## Caenorhabditis elegans C44H4.4 Chorein N-terminal domain-containing protein

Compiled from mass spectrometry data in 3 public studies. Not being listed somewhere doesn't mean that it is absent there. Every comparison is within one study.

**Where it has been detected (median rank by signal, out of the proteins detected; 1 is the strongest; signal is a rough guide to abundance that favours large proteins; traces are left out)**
- whole animal	rank 2500 of 6000 (1 study)
- young adult	rank 2400 of 5400 (1 study)

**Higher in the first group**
- whole adult C. elegans worms; day 5 vs day 1 of adulthood, wild type: 2.7-fold (n=4)
- whole adult C. elegans worms; daf-2(e1370) vs wild type, both at day 15 of adulthood: 1.9-fold (n=4)